## Danio rerio pl10, RNA helicase [F1RCB2]

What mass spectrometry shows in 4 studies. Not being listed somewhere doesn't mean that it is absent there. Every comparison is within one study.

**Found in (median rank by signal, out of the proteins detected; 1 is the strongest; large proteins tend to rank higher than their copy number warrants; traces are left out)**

• larva  #470 of 1300 (1 study)
• endothelial cells  #600 of 2000 (1 study)
• larval trunk  #1600 of 5700 (1 study)
• embryo  #2500 of 7700 (1 study)